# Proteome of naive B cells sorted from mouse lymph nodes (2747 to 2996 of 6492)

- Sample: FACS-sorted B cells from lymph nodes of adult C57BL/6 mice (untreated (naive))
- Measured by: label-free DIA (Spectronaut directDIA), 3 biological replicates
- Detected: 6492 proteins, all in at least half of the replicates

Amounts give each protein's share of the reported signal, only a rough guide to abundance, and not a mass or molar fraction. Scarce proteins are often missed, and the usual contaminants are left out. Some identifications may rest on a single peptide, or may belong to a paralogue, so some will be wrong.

2747. Mtx2 (Metaxin-2)  23 ppm
2748. Pcbd2 (Pterin-4-alpha-carbinolamine dehydratase 2)  23 ppm
2749. Nfatc2 (Nuclear factor of activated T-cells, cytoplasmic 2)  23 ppm
2750. F2 (Prothrombin)  23 ppm
2751. Vps13c (Intermembrane lipid transfer protein VPS13C)  23 ppm
2752. Fry (Protein furry homolog)  23 ppm
2753. Fyttd1 (UAP56-interacting factor)  23 ppm
2754. Fkbp8 (Peptidyl-prolyl cis-trans isomerase FKBP8)  23 ppm
2755. Rps6ka4 (Ribosomal protein S6 kinase alpha-4)  23 ppm
2756. Ldah (Lipid droplet-associated hydrolase)  23 ppm
2757. Sp1 (Transcription factor Sp1)  23 ppm
2758. Pygm (Glycogen phosphorylase, muscle form)  23 ppm
2759. Uprt (Uracil phosphoribosyltransferase homolog)  23 ppm
2760. Vipas39 (Spermatogenesis-defective protein 39 homolog)  23 ppm
2761. Mia3 (Transport and Golgi organization protein 1 homolog)  23 ppm
2762. Atp5mj (ATP synthase F(0) complex subunit j, mitochondrial)  23 ppm
2763. Ring1 (E3 ubiquitin-protein ligase RING1)  23 ppm
2764. Chkb (Choline/ethanolamine kinase)  23 ppm
2765. Vezf1 (Q5Vascular endothelial zinc finger 1)  23 ppm
2766. Bzw2 (eIF5-mimic protein 1)  23 ppm
2767. Cfap20 (Cilia- and flagella-associated protein 20)  23 ppm
2768. Pfdn5 (Prefoldin subunit 5)  23 ppm
2769. Skic2 (Superkiller complex protein 2)  23 ppm
2770. Arpp19 (cAMP-regulated phosphoprotein 19)  23 ppm
2771. Srcap (A0A087Snf2-related CREBBP activator protein)  23 ppm
2772. Ndufb3 (NADH dehydrogenase [ubiquinone] 1 beta subcomplex subunit 3)  23 ppm
2773. Ints2 (Integrator complex subunit 2)  23 ppm
2774. Igkv12-41 (Immunoglobulin kappa chain variable 12-41)  23 ppm
2775. Arid4a (AT-rich interactive domain-containing protein 4A)  23 ppm
2776. Cd2bp2 (CD2 antigen cytoplasmic tail-binding protein 2)  23 ppm
2777. Snx4 (Sorting nexin-4)  23 ppm
2778. Uba5 (Ubiquitin-like modifier-activating enzyme 5)  23 ppm
2779. Nsd3 (Histone-lysine N-methyltransferase NSD3)  23 ppm
2780. Med23 (Mediator of RNA polymerase II transcription subunit 23)  23 ppm
2781. Mtss1 (Protein MTSS 1)  23 ppm
2782. Ndufb7 (NADH dehydrogenase [ubiquinone] 1 beta subcomplex subunit 7)  23 ppm
2783. Vps41 (Vacuolar protein sorting-associated protein 41 homolog)  23 ppm
2784. Capn2 (Calpain-2 catalytic subunit)  23 ppm
2785. Lancl2 (LanC-like protein 2)  23 ppm
2786. Vps28 (Vacuolar protein sorting-associated protein 28 homolog)  23 ppm
2787. Bnip1 (Vesicle transport protein SEC20)  23 ppm
2788. Fech (Ferrochelatase, mitochondrial)  23 ppm
2789. Dhcr7 (7-dehydrocholesterol reductase)  23 ppm
2790. Abhd17b (Alpha/beta hydrolase domain-containing protein 17B)  23 ppm
2791. Sqstm1 (Sequestosome-1)  23 ppm
2792. Trappc5 (Trafficking protein particle complex subunit 5)  22 ppm
2793. Naxd (ATP-dependent (S)-NAD(P)H-hydrate dehydratase)  22 ppm
2794. Atp2b1 (Plasma membrane calcium-transporting ATPase 1)  22 ppm
2795. Mettl16 (RNA N(6)-adenosine-methyltransferase METTL16)  22 ppm
2796. Dstn (Destrin)  22 ppm
2797. Cyld (Ubiquitin carboxyl-terminal hydrolase CYLD)  22 ppm
2798. Setd2 (Histone-lysine N-methyltransferase SETD2)  22 ppm
2799. Gsk3a (Glycogen synthase kinase-3 alpha)  22 ppm
2800. Klc4 (Kinesin light chain 4)  22 ppm
2801. Nudt3 (Diphosphoinositol polyphosphate phosphohydrolase 1)  22 ppm
2802. Sephs2 (Selenide, water dikinase 2)  22 ppm
2803. Nt5c3b (7-methylguanosine phosphate-specific 5'-nucleotidase)  22 ppm
2804. Ankle2 (Ankyrin repeat and LEM domain-containing protein 2)  22 ppm
2805. Scyl2 (SCY1-like protein 2)  22 ppm
2806. Gbe1 (1,4-alpha-glucan-branching enzyme)  22 ppm
2807. Gdpgp1 (GDP-D-glucose phosphorylase 1)  22 ppm
2808. Gclc (Glutamate--cysteine ligase catalytic subunit)  22 ppm
2809. Clptm1 (Putative lipid scramblase CLPTM1)  22 ppm
2810. Ptcd3 (Small ribosomal subunit protein mS39)  22 ppm
2811. Ado (2-aminoethanethiol dioxygenase)  22 ppm
2812. Hddc2 (5'-deoxynucleotidase HDDC2)  22 ppm
2813. Dnttip1 (Deoxynucleotidyltransferase terminal-interacting protein 1)  22 ppm
2814. Lmna (Prelamin-A/C)  22 ppm
2815. Fam114a2 (Protein FAM114A2)  22 ppm
2816. Ddx3y (ATP-dependent RNA helicase DDX3Y)  22 ppm
2817. Babam1 (BRISC and BRCA1-A complex member 1)  22 ppm
2818. Coasy (Bifunctional coenzyme A synthase)  22 ppm
2819. Isoc2a (Isochorismatase domain-containing protein 2A)  22 ppm
2820. Cdt1 (DNA replication factor Cdt1)  22 ppm
2821. Cxxc1 (CXXC-type zinc finger protein 1)  22 ppm
2822. Tram1 (Translocating chain-associated membrane protein 1)  22 ppm
2823. Acot13 (Acyl-coenzyme A thioesterase 13)  22 ppm
2824. Eif2b5 (Translation initiation factor eIF2B subunit epsilon)  22 ppm
2825. Wbp2 (WW domain-binding protein 2)  22 ppm
2826. Smad2 (Mothers against decapentaplegic homolog 2)  22 ppm
2827. Nup43 (Nucleoporin Nup43)  22 ppm
2828. Scamp2 (Secretory carrier-associated membrane protein 2)  22 ppm
2829. Jade2 (E3 ubiquitin-protein ligase Jade-2)  22 ppm
2830. Vma22 (Vacuolar ATPase assembly protein VMA22)  22 ppm
2831. Lman1 (Protein ERGIC-53)  22 ppm
2832. Fubp3 (A2Far upstream element (FUSE) binding protein 3)  22 ppm
2833. Fnta (Protein farnesyltransferase/geranylgeranyltransferase type-1 subunit alpha)  22 ppm
2834. Smarcal1 (SWI/SNF-related matrix-associated actin-dependent regulator of chromatin subfamily A-like protein 1)  22 ppm
2835. Nubp1 (Cytosolic Fe-S cluster assembly factor NUBP1)  22 ppm
2836. Cops8 (COP9 signalosome complex subunit 8)  22 ppm
2837. Asap1 (Arf-GAP with SH3 domain, ANK repeat and PH domain-containing protein 1)  22 ppm
2838. Map2k3 (Dual specificity mitogen-activated protein kinase kinase 3)  22 ppm
2839. Stx8 (Syntaxin-8)  22 ppm
2840. Trim14 (Tripartite motif-containing protein 14)  22 ppm
2841. Cpm (Carboxypeptidase M)  22 ppm
2842. Nup35 (Nucleoporin NUP35)  22 ppm
2843. Tmem209 (Transmembrane protein 209)  22 ppm
2844. Pno1 (RNA-binding protein PNO1)  22 ppm
2845. Ttc7a (Tetratricopeptide repeat protein 7A)  22 ppm
2846. Ubr2 (E3 ubiquitin-protein ligase UBR2)  22 ppm
2847. Trappc4 (Trafficking protein particle complex subunit 4)  22 ppm
2848. Rtn3 (Reticulon-3)  22 ppm
2849. Rpap3 (RNA polymerase II-associated protein 3)  22 ppm
2850. Foxo1 (Forkhead box protein O1)  22 ppm
2851. Rassf4 (Ras association domain-containing protein 4)  22 ppm
2852. Rida (2-iminobutanoate/2-iminopropanoate deaminase)  21 ppm
2853. Lamtor2 (Ragulator complex protein LAMTOR2)  21 ppm
2854. Dctn3 (Dynactin subunit 3)  21 ppm
2855. Agap2 (Arf-GAP with GTPase, ANK repeat and PH domain-containing protein 2)  21 ppm
2856. Cltb (Clathrin light chain B)  21 ppm
2857. Mpp1 (55 kDa erythrocyte membrane protein)  21 ppm
2858. Fadd (FAS-associated death domain protein)  21 ppm
2859. Pip4k2c (Phosphatidylinositol 5-phosphate 4-kinase type-2 gamma)  21 ppm
2860. Rrs1 (Ribosome biogenesis regulatory protein homolog)  21 ppm
2861. Dtymk (Thymidylate kinase)  21 ppm
2862. Slc12a6 (Solute carrier family 12 member 6)  21 ppm
2863. Leo1 (RNA polymerase-associated protein LEO1)  21 ppm
2864. Glb1 (Beta-galactosidase)  21 ppm
2865. Pi4k2a (Phosphatidylinositol 4-kinase type 2-alpha)  21 ppm
2866. Ccz1 (Vacuolar fusion protein CCZ1 homolog)  21 ppm
2867. Q3TQI7 (Splicing factor C9orf78 homolog)  21 ppm
2868. Ltn1 (E3 ubiquitin-protein ligase listerin)  21 ppm
2869. C4b (Complement C4-B)  21 ppm
2870. Tax1bp1 (Tax1-binding protein 1 homolog)  21 ppm
2871. Eef1e1 (Eukaryotic translation elongation factor 1 epsilon-1)  21 ppm
2872. Nle1 (Notchless protein homolog 1)  21 ppm
2873. Aida (Axin interactor, dorsalization-associated protein)  21 ppm
2874. Mccc2 (Methylcrotonoyl-CoA carboxylase beta chain, mitochondrial)  21 ppm
2875. Jpt2 (Jupiter microtubule associated homolog 2)  21 ppm
2876. Naa25 (N-alpha-acetyltransferase 25, NatB auxiliary subunit)  21 ppm
2877. Bak1 (Bcl-2 homologous antagonist/killer)  21 ppm
2878. Comt (Catechol O-methyltransferase)  21 ppm
2879. Nip7 (60S ribosome subunit biogenesis protein NIP7 homolog)  21 ppm
2880. Nfkbie (NF-kappa-B inhibitor epsilon)  21 ppm
2881. Tfrc (Transferrin receptor protein 1)  21 ppm
2882. Stub1 (E3 ubiquitin-protein ligase CHIP)  21 ppm
2883. Wdr7 (WD repeat-containing protein 7)  21 ppm
2884. Plbd1 (Phospholipase B-like 1)  21 ppm
2885. Mtnd4 (NADH-ubiquinone oxidoreductase chain 4)  21 ppm
2886. Adam10 (Disintegrin and metalloproteinase domain-containing protein 10)  21 ppm
2887. Cnpy2 (Protein canopy homolog 2)  21 ppm
2888. H2ax (Histone H2AX)  21 ppm
2889. Exoc5 (Exocyst complex component 5)  21 ppm
2890. Mtpap (Poly(A) RNA polymerase, mitochondrial)  21 ppm
2891. Wdr6 (tRNA (34-2'-O)-methyltransferase regulator WDR6)  21 ppm
2892. Cnpy4 (Protein canopy homolog 4)  21 ppm
2893. Scyl1 (N-terminal kinase-like protein)  21 ppm
2894. Gnpda2 (Glucosamine-6-phosphate deaminase 2)  21 ppm
2895. Pcyt2 (Ethanolamine-phosphate cytidylyltransferase)  21 ppm
2896. Washc1 (WASH complex subunit 1)  21 ppm
2897. Trmt1l (tRNA (guanine(27)-N(2))-dimethyltransferase)  21 ppm
2898. Golga5 (Golgin subfamily A member 5)  21 ppm
2899. Zc3h13 (Zinc finger CCCH domain-containing protein 13)  21 ppm
2900. Vps45 (Vacuolar protein sorting-associated protein 45)  21 ppm
2901. Brd9 (Bromodomain-containing protein 9)  21 ppm
2902. Gne (Bifunctional UDP-N-acetylglucosamine 2-epimerase/N-acetylmannosamine kinase)  21 ppm
2903. Urb2 (E9Q7URB2 ribosome biogenesis 2 homolog (S. cerevisiae))  21 ppm
2904. Irf2 (Interferon regulatory factor 2)  21 ppm
2905. Nudcd3 (NudC domain-containing protein 3)  21 ppm
2906. Taf5 (Transcription initiation factor TFIID subunit 5)  21 ppm
2907. Bloc1s5 (Biogenesis of lysosome-related organelles complex 1 subunit 5)  21 ppm
2908. Ctc1 (CST complex subunit CTC1)  21 ppm
2909. Oga (Protein O-GlcNAcase)  21 ppm
2910. Rabl3 (Rab-like protein 3)  20 ppm
2911. Eif3j1 (Eukaryotic translation initiation factor 3 subunit J-A)  20 ppm
2912. Mrpl15 (Large ribosomal subunit protein uL15m)  20 ppm
2913. Mydgf (Myeloid-derived growth factor)  20 ppm
2914. Dok1 (Docking protein 1)  20 ppm
2915. Msh3 (DNA mismatch repair protein Msh3)  20 ppm
2916. Rps19bp1 (Active regulator of SIRT1)  20 ppm
2917. Srpra (Signal recognition particle receptor subunit alpha)  20 ppm
2918. Lig1 (DNA ligase 1)  20 ppm
2919. Sptlc2 (Serine palmitoyltransferase 2)  20 ppm
2920. Ikbkg (NF-kappa-B essential modulator)  20 ppm
2921. Spg21 (Maspardin)  20 ppm
2922. Shc1 (SHC-transforming protein 1)  20 ppm
2923. Pithd1 (PITH domain-containing protein 1)  20 ppm
2924. Smg8 (Nonsense-mediated mRNA decay factor SMG8)  20 ppm
2925. Hexim1 (Protein HEXIM1)  20 ppm
2926. Oas3 (2'-5'-oligoadenylate synthase 3)  20 ppm
2927. Eif2b1 (Translation initiation factor eIF2B subunit alpha)  20 ppm
2928. Nelfe (Negative elongation factor E)  20 ppm
2929. Acsl4 (Long-chain-fatty-acid--CoA ligase 4)  20 ppm
2930. Mau2 (MAU2 chromatid cohesion factor homolog)  20 ppm
2931. Hdhd2 (Haloacid dehalogenase-like hydrolase domain-containing protein 2)  20 ppm
2932. Selenot (Thioredoxin reductase-like selenoprotein T)  20 ppm
2933. Rdh14 (Retinol dehydrogenase 14)  20 ppm
2934. Cebpz (CCAAT/enhancer-binding protein zeta)  20 ppm
2935. Arfgap1 (ADP-ribosylation factor GTPase-activating protein 1)  20 ppm
2936. Usp8 (Ubiquitin carboxyl-terminal hydrolase 8)  20 ppm
2937. Sh2d3c (SH2 domain-containing protein 3C)  20 ppm
2938. Setx (Probable helicase senataxin)  20 ppm
2939. Ppp3r1 (Calcineurin subunit B type 1)  20 ppm
2940. Kat6b (Histone acetyltransferase KAT6B)  20 ppm
2941. Sel1l (Protein sel-1 homolog 1)  20 ppm
2942. Fgfr1op2 (FGFR1 oncogene partner 2 homolog)  20 ppm
2943. Rsbn1 (Lysine-specific demethylase 9)  20 ppm
2944. Keap1 (Kelch-like ECH-associated protein 1)  20 ppm
2945. Atp6v1g1 (V-type proton ATPase subunit G 1)  20 ppm
2946. Pgam5 (Serine/threonine-protein phosphatase PGAM5, mitochondrial)  20 ppm
2947. Mrpl39 (Large ribosomal subunit protein mL39)  20 ppm
2948. Bach2 (Transcription regulator protein BACH2)  20 ppm
2949. Mug1 (Murinoglobulin-1)  20 ppm
2950. Serpinf1 (Pigment epithelium-derived factor)  20 ppm
2951. Akap12 (A-kinase anchor protein 12)  20 ppm
2952. Ncor2 (Nuclear receptor corepressor 2)  20 ppm
2953. Gnpat (Dihydroxyacetone phosphate acyltransferase)  20 ppm
2954. Cblb (E3 ubiquitin-protein ligase CBL-B)  20 ppm
2955. Endog (Endonuclease G, mitochondrial)  20 ppm
2956. Ints11 (Integrator complex subunit 11)  20 ppm
2957. Brpf1 (Peregrin)  20 ppm
2958. Mcl1 (Induced myeloid leukemia cell differentiation protein Mcl-1 homolog)  20 ppm
2959. Pecam1 (Platelet endothelial cell adhesion molecule)  20 ppm
2960. Exoc2 (Exocyst complex component 2)  20 ppm
2961. Rbm33 (RNA-binding protein 33)  20 ppm
2962. Nhlrc2 (NHL repeat-containing protein 2)  20 ppm
2963. LRWD1 (Leucine-rich repeat and WD repeat-containing protein 1)  20 ppm
2964. Tpm2 (Tropomyosin beta chain)  20 ppm
2965. Snf8 (Vacuolar-sorting protein SNF8)  20 ppm
2966. Rassf5 (Ras association domain-containing protein 5)  20 ppm
2967. Znf326 (DBIRD complex subunit ZNF326)  20 ppm
2968. Dcaf7 (DDB1- and CUL4-associated factor 7)  20 ppm
2969. Uhrf2 (E3 ubiquitin-protein ligase UHRF2)  20 ppm
2970. Zfyve26 (Zinc finger FYVE domain-containing protein 26)  20 ppm
2971. Nsmaf (Protein FAN)  20 ppm
2972. Gbp7 (Guanylate-binding protein 7)  20 ppm
2973. Timm13 (Mitochondrial import inner membrane translocase subunit Tim13)  20 ppm
2974. Akap8l (A-kinase anchor protein 8-like)  20 ppm
2975. Noc2l (Nucleolar complex protein 2 homolog)  20 ppm
2976. Msi2 (RNA-binding protein Musashi homolog 2)  20 ppm
2977. Metap1 (Methionine aminopeptidase 1)  20 ppm
2978. Mrps9 (Small ribosomal subunit protein uS9m)  20 ppm
2979. Cdc16 (Cell division cycle protein 16 homolog)  20 ppm
2980. Tbrg4 (FAST kinase domain-containing protein 4)  20 ppm
2981. Cnot10 (CCR4-NOT transcription complex subunit 10)  20 ppm
2982. Rexo4 (RNA exonuclease 4)  20 ppm
2983. Ufc1 (Ubiquitin-fold modifier-conjugating enzyme 1)  20 ppm
2984. Ppp2ca (Serine/threonine-protein phosphatase 2A catalytic subunit alpha isoform)  19 ppm
2985. Gbp6 (Guanylate-binding protein 6)  19 ppm
2986. Vps53 (Vacuolar protein sorting-associated protein 53 homolog)  19 ppm
2987. Ddx31 (ATP-dependent DNA helicase DDX31)  19 ppm
2988. Itih3 (Inter-alpha-trypsin inhibitor heavy chain H3)  19 ppm
2989. Tbc1d13 (TBC1 domain family member 13)  19 ppm
2990. Exoc7 (Exocyst complex component 7)  19 ppm
2991. Ddrgk1 (DDRGK domain-containing protein 1)  19 ppm
2992. Brd3 (Bromodomain-containing protein 3)  19 ppm
2993. Nsmce3 (Non-structural maintenance of chromosomes element 3 homolog)  19 ppm
2994. Sdr39u1 (Epimerase family protein SDR39U1)  19 ppm
2995. Exog (Nuclease EXOG, mitochondrial)  19 ppm
2996. Ftsj3 (pre-rRNA 2'-O-ribose RNA methyltransferase FTSJ3)  19 ppm